Cnnm4 (Metal transporter CNNM4) in Rattus norvegicus

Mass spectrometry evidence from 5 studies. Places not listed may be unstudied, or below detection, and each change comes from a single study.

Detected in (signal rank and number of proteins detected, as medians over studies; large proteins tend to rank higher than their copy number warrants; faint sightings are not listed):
- Sertoli cells | rank 1300 of 4400 (1 study)
- INS-1 832/13 cells | rank 1700 of 3200 (1 study)
- spermatids | rank 2300 of 4200 (1 study)
- spermatocytes | rank 2600 of 4300 (1 study)
- right ventricle | rank 3300 of 5300 (1 study)
- left ventricle | rank 3400 of 5400 (1 study)
- left atrium | rank 3900 of 5600 (1 study)
- INS-1E cells | rank 5700 of 10000 (1 study)

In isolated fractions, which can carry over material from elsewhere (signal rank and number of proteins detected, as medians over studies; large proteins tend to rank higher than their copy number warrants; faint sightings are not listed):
- INS-1E cells, nucleus | rank 2500 of 9300 (1 study)

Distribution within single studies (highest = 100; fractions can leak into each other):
- fractions of INS-1E cells: nucleus 100, membranes 32, whole 20, cytoplasm 3

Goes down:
- thapsigargin 200 nM (24 h) vs untreated — rat INS-1E insulinoma cells — 1.6x (n=2)

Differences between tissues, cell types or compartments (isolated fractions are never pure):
- nucleus vs total lysate — Rattus norvegicus INS-1E cells — 4.8x higher (n=3)